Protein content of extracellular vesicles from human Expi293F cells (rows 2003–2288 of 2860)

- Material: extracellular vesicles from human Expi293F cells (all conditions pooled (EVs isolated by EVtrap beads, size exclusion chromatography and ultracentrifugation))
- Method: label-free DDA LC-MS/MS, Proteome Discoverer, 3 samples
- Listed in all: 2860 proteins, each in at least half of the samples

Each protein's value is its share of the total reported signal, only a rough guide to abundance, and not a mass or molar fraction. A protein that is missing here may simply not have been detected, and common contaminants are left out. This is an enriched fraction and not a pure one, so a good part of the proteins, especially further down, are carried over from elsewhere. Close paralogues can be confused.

2003. RALY: 21 ppm
2004. PPP2R1B: 21 ppm
2005. ANP32E: 21 ppm, known location: cytoplasm and nucleus
2006. PDIA4: 21 ppm, known location: endoplasmic reticulum and melanosome
2007. COMMD9: 21 ppm, known location: nucleus and cytoplasmic vesicle
2008. NDNF: 21 ppm, known location: secreted
2009. PMVK: 21 ppm, known location: cytoplasm and cytosol
2010. HDAC1: 21 ppm, known location: nucleus
2011. MYEF2: 21 ppm
2012. NT5E: 21 ppm, known location: cell membrane
2013. TSNAX: 21 ppm, known location: cytoplasm and perinuclear region
2014. TYK2: 21 ppm
2015. XPO4: 21 ppm, known location: cytoplasm and nucleus
2016. PPP1R12A: 21 ppm, known location: cytoplasm and cytoskeleton
2017. LZTFL1: 21 ppm
2018. ADCY9: 20 ppm, known location: cell membrane
2019. CWF19L1: 20 ppm
2020. DDX46: 20 ppm
2021. CTNNAL1: 20 ppm, known location: cytoplasm and cytoskeleton
2022. ATOX1: 20 ppm
2023. SDC2: 20 ppm
2024. RELL1: 20 ppm, known location: cell membrane
2025. PRRC1: 20 ppm, known location: Golgi and cytoplasm
2026. PHKA1: 20 ppm
2027. MAP3K7: 20 ppm, known location: cytoplasm and cell membrane
2028. SLC6A6: 20 ppm
2029. BRCC3: 20 ppm
2030. YTHDF2: 20 ppm, known location: cytoplasm and cytosol
2031. PLCG2: 20 ppm, known location: membrane raft
2032. TRAPPC8: 20 ppm
2033. RNASEH2A: 20 ppm, known location: nucleus
2034. GAS6: 20 ppm, known location: secreted
2035. JPT1: 20 ppm, known location: nucleus and cytoplasm
2036. PCSK5: 20 ppm, known location: secreted and endomembrane system
2037. POLR1C: 20 ppm, known location: nucleus and nucleolus
2038. SLC29A2: 20 ppm, known location: apical cell membrane and basolateral cell membrane
2039. STX8: 20 ppm, known location: membrane
2040. PRKAB1: 20 ppm
2041. WDR11: 20 ppm, known location: cytoplasm and cytoskeleton
2042. PDIA6: 20 ppm, known location: endoplasmic reticulum and cell membrane
2043. SEMA3A: 20 ppm, known location: secreted
2044. SLPI: 20 ppm, known location: secreted
2045. RPS27L: 20 ppm
2046. PRSS35: 20 ppm, known location: secreted
2047. DCTPP1: 20 ppm
2048. FUBP1: 19 ppm, known location: nucleus
2049. GTF2I: 19 ppm, known location: cytoplasm and nucleus
2050. QKI: 19 ppm, known location: nucleus and cytoplasm
2051. NT5C3B: 19 ppm, known location: cytoplasm
2052. TIMM13: 19 ppm, known location: mitochondrion
2053. POLR2B: 19 ppm
2054. EPS8: 19 ppm, known location: cytoplasm and cell cortex
2055. MPST: 19 ppm, known location: cytoplasm and mitochondrion
2056. SDC4: 19 ppm, known location: membrane and secreted
2057. RABGAP1L: 19 ppm
2058. PIGR: 19 ppm, known location: cell membrane and secreted
2059. SNRPC: 19 ppm, known location: nucleus
2060. PLPBP: 19 ppm
2061. PIK3R2: 19 ppm
2062. NUP54: 19 ppm, known location: nucleus and nuclear pore complex
2063. TLE1: 19 ppm, known location: nucleus
2064. RRM2: 19 ppm
2065. LMCD1: 19 ppm, known location: cytoplasm and nucleus
2066. RPTOR: 19 ppm, known location: lysosome and cytoplasm
2067. ARL13B: 19 ppm
2068. HNRNPA0: 19 ppm, known location: nucleus
2069. ARMC6: 19 ppm
2070. TBC1D23: 19 ppm, known location: Golgi and cytoplasmic vesicle
2071. THRAP3: 19 ppm, known location: nucleus and nucleoplasm
2072. EMILIN1: 19 ppm, known location: secreted and extracellular space
2073. CPSF7: 19 ppm, known location: nucleus and cytoplasm
2074. SEPHS1: 19 ppm, known location: cell membrane and nucleus
2075. SLC9A1: 19 ppm, known location: cell membrane and basolateral cell membrane
2076. ULBP1: 19 ppm, known location: cell membrane and endoplasmic reticulum
2077. PICALM: 19 ppm, known location: cell membrane and membrane
2078. RNF126: 19 ppm
2079. UBE4B: 19 ppm, known location: cytoplasm and nucleus
2080. PNN: 19 ppm, known location: nucleus and cell junction
2081. OTULIN: 19 ppm, known location: cytoplasm
2082. PGLS: 19 ppm
2083. GSK3B: 19 ppm
2084. MITD1: 19 ppm
2085. TBC1D10A: 19 ppm
2086. SCAMP4: 19 ppm, known location: membrane
2087. PRRC2C: 19 ppm, known location: cytoplasm and stress granule
2088. CRKL: 19 ppm
2089. ARHGEF10: 19 ppm
2090. FIBP: 19 ppm, known location: nucleus and endomembrane system
2091. CHAF1B: 18 ppm, known location: nucleus and cytoplasm
2092. MKLN1: 18 ppm
2093. PUDP: 18 ppm
2094. HGH1: 18 ppm
2095. FHOD1: 18 ppm, known location: cytoplasm and cytoskeleton
2096. UBE2E1: 18 ppm
2097. UBAP2L: 18 ppm
2098. TMEM87A: 18 ppm, known location: cell membrane and Golgi
2099. NGLY1: 18 ppm
2100. ADD2: 18 ppm, known location: cytoplasm and cytoskeleton
2101. FAM171A2: 18 ppm, known location: membrane
2102. SHOC2: 18 ppm
2103. C1orf50: 18 ppm
2104. CHERP: 18 ppm, known location: cytoplasm and perinuclear region
2105. ADAM9: 18 ppm
2106. KDM1A: 18 ppm, known location: nucleus and chromosome
2107. CPVL: 18 ppm
2108. ATG7: 18 ppm, known location: cytoplasm and preautophagosomal structure
2109. SMAP1: 18 ppm, known location: cell membrane
2110. PTPN13: 18 ppm, known location: cytoplasm and cytoskeleton
2111. CDKN2A: 18 ppm, known location: cytoplasm and nucleus
2112. PPT1: 18 ppm
2113. CHM: 18 ppm, known location: cytoplasm and cytosol
2114. MTMR1: 18 ppm
2115. BGN: 18 ppm, known location: secreted and extracellular space
2116. TKFC: 18 ppm
2117. UBXN6: 18 ppm, known location: cytoplasm and cytosol
2118. ARL8B: 18 ppm, known location: late endosome membrane and lysosome
2119. PCDH20: 18 ppm, known location: cell membrane
2120. EVI5: 18 ppm
2121. BMP3: 18 ppm, known location: secreted
2122. PPP1R8: 17 ppm, known location: nucleus and cytoplasm
2123. DHX36: 17 ppm, known location: nucleus and cytoplasm
2124. NEO1: 17 ppm, known location: cell membrane
2125. AKT1: 17 ppm
2126. SLC5A3: 17 ppm, known location: apical cell membrane and basolateral cell membrane
2127. NUP42: 17 ppm
2128. CHMP4A: 17 ppm, known location: cytoplasmic vesicle membrane and late endosome membrane
2129. GALNT1: 17 ppm, known location: Golgi and secreted
2130. GNG7: 17 ppm, known location: cell membrane
2131. MAP1S: 17 ppm, known location: nucleus and cytoplasm
2132. RAB3D: 17 ppm, known location: cell membrane
2133. STAM2: 17 ppm, known location: cytoplasm and early endosome membrane
2134. DNM1: 17 ppm
2135. TMEM106B: 17 ppm, known location: late endosome membrane and lysosome
2136. ARIH1: 17 ppm, known location: cytoplasm and nucleus
2137. ACTR10: 17 ppm
2138. HTATSF1: 17 ppm, known location: nucleus and chromosome
2139. ASIC1: 17 ppm, known location: cell membrane and postsynaptic cell membrane
2140. SEC23B: 17 ppm, known location: cytoplasmic vesicle and copii-coated vesicle membrane
2141. NUCB1: 17 ppm
2142. GSPT2: 17 ppm, known location: cytoplasm
2143. SLC7A2: 17 ppm
2144. ATXN3: 17 ppm
2145. AGFG1: 17 ppm, known location: nucleus and cytoplasmic vesicle
2146. PARD6B: 17 ppm, known location: cytoplasm and cell membrane
2147. TTC5: 17 ppm, known location: nucleus and cytoplasm
2148. PIP4K2B: 17 ppm, known location: endoplasmic reticulum and cell membrane
2149. UGGT1: 17 ppm, known location: endoplasmic reticulum
2150. RPP30: 17 ppm, known location: nucleus and nucleolus
2151. TIA1: 17 ppm
2152. LRATD2: 16 ppm
2153. TTC7B: 16 ppm, known location: cytoplasm and cytosol
2154. VAPA: 16 ppm, known location: endoplasmic reticulum and cell membrane
2155. BYSL: 16 ppm, known location: cytoplasm and nucleus
2156. RBM17: 16 ppm, known location: nucleus
2157. ITGA1: 16 ppm, known location: membrane
2158. PALLD: 16 ppm, known location: cytoplasm and cytoskeleton
2159. FAM234B: 16 ppm, known location: membrane and Golgi
2160. MTHFS: 16 ppm
2161. ANKRD28: 16 ppm, known location: nucleus and nucleoplasm
2162. CNOT9: 16 ppm, known location: nucleus and cytoplasm
2163. RPL35: 16 ppm, known location: cytoplasm
2164. NCDN: 16 ppm, known location: cytoplasm and cytosol
2165. TYMS: 16 ppm, known location: nucleus and cytoplasm
2166. WBP2: 16 ppm, known location: cytoplasm and nucleus
2167. SMARCE1: 16 ppm
2168. ARHGAP1: 16 ppm, known location: cytoplasm
2169. GRPEL1: 16 ppm, known location: mitochondrion
2170. ITM2C: 16 ppm, known location: lysosome and cell membrane
2171. GGA3: 16 ppm, known location: Golgi and endosome membrane
2172. CA11: 16 ppm, known location: secreted
2173. SMARCA5: 16 ppm, known location: nucleus and chromosome
2174. YBX3: 16 ppm, known location: cytoplasm and nucleus
2175. USP19: 16 ppm, known location: endoplasmic reticulum
2176. CMBL: 16 ppm, known location: cytoplasm and cytosol
2177. TRMT5: 16 ppm, known location: mitochondrion and nucleus
2178. OGT: 16 ppm, known location: nucleus and cytoplasm
2179. MRAS: 16 ppm, known location: cell membrane
2180. SLC12A7: 16 ppm
2181. WDR6: 16 ppm, known location: cytoplasm
2182. PWP1: 16 ppm
2183. RAB2B: 16 ppm
2184. TM9SF3: 16 ppm
2185. RNF114: 16 ppm, known location: cytoplasm and nucleus
2186. PPIL4: 16 ppm, known location: nucleus
2187. ADI1: 16 ppm, known location: cytoplasm and nucleus
2188. PDPK1: 16 ppm, known location: cytoplasm and nucleus
2189. PPP1R7: 16 ppm
2190. ARFGEF2: 16 ppm, known location: cytoplasm and membrane
2191. EXOSC8: 16 ppm, known location: cytoplasm and nucleus
2192. CC2D1A: 16 ppm, known location: cytoplasm and nucleus
2193. PCID2: 15 ppm, known location: cytoplasm and nucleus
2194. LRSAM1: 15 ppm
2195. APLP2: 15 ppm, known location: cell membrane and nucleus
2196. PLEKHA5: 15 ppm, known location: cytoplasm
2197. STK24: 15 ppm, known location: cytoplasm and nucleus
2198. METTL5: 15 ppm
2199. TRAPPC6B: 15 ppm, known location: Golgi and endoplasmic reticulum
2200. PLCB3: 15 ppm, known location: cytoplasm and membrane
2201. NUDCD3: 15 ppm
2202. KIF5C: 15 ppm
2203. PTGR2: 15 ppm, known location: cytoplasm
2204. CCDC88A: 15 ppm
2205. TUBGCP2: 15 ppm, known location: cytoplasm and cytoskeleton
2206. GOLM1: 15 ppm, known location: Golgi
2207. BRAF: 15 ppm
2208. POLR2L: 15 ppm, known location: nucleus and nucleolus
2209. ASMTL: 15 ppm
2210. DNAJC9: 15 ppm, known location: nucleus and cytoplasm
2211. GLB1: 15 ppm, known location: lysosome and cytoplasm
2212. FMR1: 15 ppm, known location: cytoplasm and cytoplasmic ribonucleoprotein granule
2213. RFC5: 15 ppm, known location: nucleus
2214. MFAP3: 15 ppm, known location: cell membrane
2215. PTPRS: 15 ppm, known location: cell membrane and cell projection
2216. LDLR: 15 ppm
2217. SERINC5: 15 ppm
2218. TSN: 15 ppm, known location: cytoplasm and nucleus
2219. MVD: 15 ppm
2220. CUL4A: 15 ppm
2221. ARHGAP17: 15 ppm
2222. EIF2B2: 15 ppm, known location: cytoplasm and cytosol
2223. DCTD: 15 ppm
2224. MBD3: 15 ppm
2225. METTL2B: 15 ppm, known location: cytoplasm
2226. SLC5A6: 15 ppm, known location: cell membrane and apical cell membrane
2227. SPINT1: 14 ppm, known location: secreted and cytoplasm
2228. DHRS11: 14 ppm, known location: secreted
2229. ANKRD17: 14 ppm, known location: cytoplasm and nucleus
2230. PDXP: 14 ppm, known location: cytoplasm and cytosol
2231. PIR: 14 ppm, known location: nucleus and cytoplasm
2232. LMAN1: 14 ppm, known location: endoplasmic reticulum and Golgi
2233. C1orf21: 14 ppm
2234. AAMP: 14 ppm
2235. PSEN1: 14 ppm
2236. AMPD2: 14 ppm
2237. SARNP: 14 ppm
2238. SERPINB9: 14 ppm, known location: cytoplasm
2239. RBM39: 14 ppm
2240. PPP4R3A: 14 ppm
2241. IVNS1ABP: 14 ppm, known location: cytoplasm and cytoskeleton
2242. COMMD8: 14 ppm, known location: cytoplasm and nucleus
2243. BABAM1: 14 ppm, known location: cytoplasm and nucleus
2244. F2R: 14 ppm, known location: cell membrane
2245. HSD17B4: 14 ppm
2246. GNPDA1: 14 ppm, known location: cytoplasm
2247. FLVCR1: 14 ppm, known location: cell membrane and mitochondrion
2248. IKBKG: 14 ppm, known location: cytoplasm and nucleus
2249. SLC23A2: 14 ppm, known location: cell membrane
2250. PAM: 14 ppm
2251. EIF2B5: 14 ppm, known location: cytoplasm and cytosol
2252. CFAP20: 14 ppm, known location: nucleus and cytoplasm
2253. NAA35: 14 ppm, known location: cytoplasm
2254. FBXO22: 14 ppm, known location: cytoplasm and nucleus
2255. RAB6C: 14 ppm, known location: nucleus and cytoplasm
2256. CNDP2: 14 ppm, known location: cytoplasm
2257. DMD: 14 ppm
2258. OSBP2: 13 ppm
2259. SLC8A1: 13 ppm
2260. GINS1: 13 ppm, known location: nucleus and chromosome
2261. TSR1: 13 ppm, known location: nucleus and nucleolus
2262. H3BQ06 – Rab-GAP TBC domain-containing protein: 13 ppm
2263. STXBP6: 13 ppm, known location: cytoplasm and membrane
2264. ATXN2: 13 ppm
2265. PLXNA2: 13 ppm, known location: cell membrane
2266. PAK1: 13 ppm
2267. VPS35L: 13 ppm
2268. GRK6: 13 ppm
2269. TRMT1: 13 ppm, known location: mitochondrion and nucleus
2270. CTU2: 13 ppm
2271. ABCB1: 13 ppm, known location: cell membrane and apical cell membrane
2272. A0A087WV05 – c-Myc-binding protein: 13 ppm
2273. COMMD3-BMI1: 13 ppm
2274. EXOSC1: 13 ppm
2275. TWF1: 13 ppm, known location: cytoplasm and cytoskeleton
2276. SART3: 13 ppm, known location: nucleus and nucleoplasm
2277. UCK2: 13 ppm
2278. PPFIBP1: 13 ppm, known location: cytoplasm and cell cortex
2279. PLIN3: 13 ppm
2280. PITPNA: 13 ppm, known location: cytoplasm and nucleus
2281. BMP6: 13 ppm, known location: secreted
2282. AP2S1: 13 ppm
2283. UBE2K: 13 ppm, known location: cytoplasm
2284. PI4KB: 13 ppm
2285. TRAPPC11: 13 ppm, known location: Golgi
2286. SHCBP1: 13 ppm, known location: midbody and cytoplasm
2287. SHMT2: 13 ppm, known location: mitochondrion and cytoplasm
2288. WNT11: 13 ppm, known location: secreted and extracellular space